MFAP4 (Microfibril associated protein 4) in Equus caballus

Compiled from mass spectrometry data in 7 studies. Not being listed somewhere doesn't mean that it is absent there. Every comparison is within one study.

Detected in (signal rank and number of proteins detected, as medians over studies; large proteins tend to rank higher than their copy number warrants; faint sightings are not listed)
  common digital extensor tendon [no. 110 of 3800 (1 study)]
  superficial digital flexor tendon [no. 290 of 4600 (1 study)]
  deep digital flexor tendon [no. 290 of 3900 (1 study)]
  right atrium [no. 660 of 3900 (2 studies, 420 to 910)]
  right ventricle [no. 850 of 4600 (1 study)]
  synovial fluid [no. 320 of 670 (1 study)]
  left atrium [no. 710 of 3100 (3 studies, 570 to 1200)]
  articular cartilage [no. 1000 of 3000 (1 study)]
  left ventricle [no. 1200 of 3600 (2 studies, 1100 to 1400)]

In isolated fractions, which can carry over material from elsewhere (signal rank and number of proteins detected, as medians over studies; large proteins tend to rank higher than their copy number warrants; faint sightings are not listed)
  blood plasma, depleted of abundant proteins [no. 170 of 930 (1 study)]

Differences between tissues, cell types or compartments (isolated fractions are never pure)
  Equus caballus | deep digital flexor tendon vs common digital extensor tendon | 2.9x lower (n=19)
  Equus caballus | superficial digital flexor tendon vs common digital extensor tendon | 2.7x lower (n=19)